## Bacteroides thetaiotaomicron BT_1481 (DUF553 domain-containing protein)

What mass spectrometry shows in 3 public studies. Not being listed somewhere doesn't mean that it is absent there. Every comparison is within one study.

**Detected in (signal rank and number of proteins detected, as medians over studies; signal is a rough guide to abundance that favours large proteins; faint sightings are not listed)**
  cultured cells (Bacteroides thetaiotaomicron with Agathobacter rectalis) [rank 1300 of 2000 (1 study)]

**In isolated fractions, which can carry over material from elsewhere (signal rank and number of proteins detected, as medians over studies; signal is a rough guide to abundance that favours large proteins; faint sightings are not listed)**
  cultured cells, membranes [rank 860 of 3200 (1 study)]

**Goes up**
  whole cells of Bacteroides thetaiotaomicron VPI-5482 | BT1221 (G6PDH) deletion vs wild type | 2.4x (n=6)
  whole cells of Bacteroides thetaiotaomicron VPI-5482 | rokA (glucokinase) deletion vs wild type | 1.7x (n=5)